Uncharacterized protein YNR040W (YNR040W) in Saccharomyces cerevisiae [P53736]

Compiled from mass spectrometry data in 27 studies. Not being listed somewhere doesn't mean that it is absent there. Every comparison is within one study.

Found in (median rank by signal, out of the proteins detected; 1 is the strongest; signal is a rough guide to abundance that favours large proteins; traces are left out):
cultured cells  rank 2500 of 4000 (15 studies, middle half 1900 to 2900)

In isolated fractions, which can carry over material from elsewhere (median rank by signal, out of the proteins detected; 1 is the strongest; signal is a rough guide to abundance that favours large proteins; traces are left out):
cultured cells, mitochondria  rank 560 of 2800 (5 studies, 320 to 890)

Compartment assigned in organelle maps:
mitochondrion  yeast cells

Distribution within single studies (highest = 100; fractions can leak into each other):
fractions of cultured cells: 3,000 g pellet 100, 1,000 g pellet 71, 6,000 g pellet 26

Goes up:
atg13 pho81 double deletion vs wild type, both under nitrogen starvation, in Saccharomyces cerevisiae W303-derived yeast cells: 1.6× (n=3)
ethanol vs glucose as carbon source, wild type, in Saccharomyces cerevisiae cells: 1.6× (n=4)

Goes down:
nitrogen limitation (C/N 30) vs carbon limitation, in Saccharomyces cerevisiae chemostat cultures at dilution rate 0.2 per hour: 1.9× (n=2)
nitrogen limitation (C/N 50) vs carbon limitation, in Saccharomyces cerevisiae chemostat cultures at dilution rate 0.2 per hour: 2.6× (n=2)
nitrogen limitation (C/N 115) vs carbon limitation, in Saccharomyces cerevisiae chemostat cultures at dilution rate 0.2 per hour: 2.8× (n=2)
42 °C for 60 min vs 25 °C, Hsf1-depleted Msn2/4-deleted cells, in Saccharomyces cerevisiae cells: 2.4× (n=3)
prior heat shock vs no heat shock, 1 h glucose starvation, in haploid Saccharomyces cerevisiae cells grown in SCD medium: 2.1× (n=4)

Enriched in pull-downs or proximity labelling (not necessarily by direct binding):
Hsp78-GFP pull-down vs control pull-down, both in rho0 cells, in anti-GFP pull-downs from Saccharomyces cerevisiae rho0 cells lacking mitochondrial DNA grown in galactose medium: 2.1× (n=4)
Pwp2-GFP pull-down vs GFP alone, both with b2-DHFR clogger induced, in GFP-Trap pull-downs from baker's yeast cells: 2.5× (n=4)
V5-Pdr3 pull-down vs untagged control, both under import stress, in anti-V5 pull-downs of V5-Pdr3 from W303 yeast cells vs anti-V5 pull-downs from W303 yeast cells (no V5 tag control): quantified only in import stress (n=2)